# Plasmodesmata-located protein 5 (PDLP5) in Arabidopsis thaliana [Q8GUJ2]

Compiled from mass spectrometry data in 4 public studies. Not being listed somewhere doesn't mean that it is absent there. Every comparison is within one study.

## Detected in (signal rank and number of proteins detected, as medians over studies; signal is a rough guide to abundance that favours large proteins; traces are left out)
- root | no. 3800 of 6200 (2 studies, 3100 to 4600)
- whole plant | no. 5700 of 10000 (1 study)

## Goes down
- lon1-1 mutant vs wild type Col-0 [8-day-old dark-grown seedlings of Arabidopsis thaliana]: 2.5× (n=3)